Dync2i2 – Cytoplasmic dynein 2 intermediate chain 2, Mus musculus

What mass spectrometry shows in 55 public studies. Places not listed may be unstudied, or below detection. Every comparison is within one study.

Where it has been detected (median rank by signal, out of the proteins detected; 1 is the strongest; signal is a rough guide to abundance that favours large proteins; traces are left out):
frontal cortex  no. 660 of 4200 (1 study)
round spermatids  no. 1700 of 6100 (2 studies, 1300 to 2200)
testis  no. 3100 of 7200 (5 studies, 1900 to 7200)
primary neurons  no. 3500 of 9200 (1 study)
alveolar type 2 cells  no. 2300 of 3700 (1 study)
CGR8 cells  no. 3000 of 6000 (1 study)
olfactory bulb  no. 2400 of 3600 (1 study)
midbrain  no. 2900 of 5100 (1 study)
nucleus pulposus  no. 2800 of 4300 (1 study)
spermatogonia  no. 3700 of 7300 (1 study)
brain endothelial cells  no. 3800 of 7200 (1 study)
neural retina  no. 3700 of 6200 (2 studies, 3400 to 3900)
spermatocytes  no. 3900 of 7000 (1 study)
BV-2 cells  no. 4300 of 8100 (1 study)
retina  no. 4100 of 7300 (3 studies, 2700 to 4600)
thalamus  no. 4700 of 8800 (1 study)
hippocampus  no. 4500 of 7500 (2 studies, 4000 to 4900)
cortical neurons  no. 4000 of 5900 (2 studies, 3200 to 4700)
cerebral cortex  no. 4600 of 7900 (2 studies, 3600 to 5600)
prefrontal cortex  no. 4200 of 6200 (1 study)
IMG microglial cells  no. 4900 of 8100 (1 study)
brain  no. 4800 of 7700 (6 studies, 2600 to 6400)
forebrain  no. 4800 of 7600 (1 study)
striatum  no. 5100 of 7800 (3 studies, 2700 to 5900)
Hepa 1-6 cells  no. 5100 of 7800 (1 study)
lung  no. 5800 of 9700 (1 study)

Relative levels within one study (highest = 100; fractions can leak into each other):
fractions of neural stem cells: cytosol 100, whole 65, nucleus 45

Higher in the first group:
TLR9 ligand added vs none, in wild-type B cells stimulated with anti-IgM and anti-CD40, in splenic CD23+ B cells from mice, purified and stimulated in vitro: 1.3x (n=4)
CD3/CD28 activation for 24 h vs non-stimulated, empty vector, in primary CD4+ T cells from mice transduced with an empty vector: 1.5x (n=4)
CD3/CD28 activation for 48 h vs non-stimulated, empty vector, in primary CD4+ T cells from mice transduced with an empty vector: 2x (n=4)
CD3/CD28 stimulation for 48 h vs not stimulated, Foxk1 knockout, in CD8+ T cells from wild-type mice: quantified only in KO 48 h (n=4)
48 h of epiblast-like cell induction vs untreated, in mouse embryonic stem cells (E14TG2a) differentiated towards epiblast-like cells: 2.5x (n=4)
72 h of epiblast-like cell induction vs untreated, in mouse embryonic stem cells (E14TG2a) differentiated towards epiblast-like cells: 2x (n=4)
Alpk3 W1538X mutant (control AAV9) vs wild type, in hearts of adult C57BL/6J mice: 3.6x (n=5)
hepatocyte-specific Atg7 knockout vs control, in cytoplasmic fraction of livers from 3-month-old C57BL/6 mice: 3.4x
4F mini-oocytes (day 21) vs in vivo fully grown oocytes, in oocyte-like cells (mini-oocytes) induced in culture from mouse embryonic stem cells vs fully grown oocytes collected from ovaries of mice: 2.7x (n=3)
8F mini-oocytes (day 21) vs in vivo fully grown oocytes, in oocyte-like cells (mini-oocytes) induced in culture from mouse embryonic stem cells vs fully grown oocytes collected from ovaries of mice: 2.2x (n=3)

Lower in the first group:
4 weeks vs 1 week of age, in brain of C57BL/6J mice: 1.7x (n=9)
CYLD-deficient vs wild-type, day 3 of reprogramming, in mouse embryonic fibroblasts and early iPSC colonies during reprogramming with Yamanaka factors: quantified only in WT day 3 (n=3)
2i + LIF medium vs serum + LIF medium, in 46C mouse embryonic stem cells: 1.5x (n=2)
CMTR1 conditional knockout (Emx1-Cre) vs wild type, in hippocampus of 10-week-old male mice: 1.5x (n=4)
Slc6a6 (TauT) knockout vs wild type, in Lin-negative leukemia stem cells sorted from spleens of leukemic mice: 1.8x (n=5)
p62 T352A knock-in vs p62 wild type, both with hepatocyte Atg7 knockout, in cytoplasmic fraction of livers from 3-month-old C57BL/6 mice: 2.8x

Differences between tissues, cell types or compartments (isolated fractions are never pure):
dorsal spinal cord vs dorsal root ganglia, in Mus musculus: 4.8x higher (n=6)
nucleus vs cytosol, in mouse neural stem cells: 2.3x lower (n=4)

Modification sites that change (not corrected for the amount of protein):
S15 phosphorylation (Q5U4F6): high KCl (56 mM, 5 min) vs low KCl (5.6 mM, 5 min), in cultured hippocampal neurons from mouse embryos (DIV21): 1.4x higher (n=4)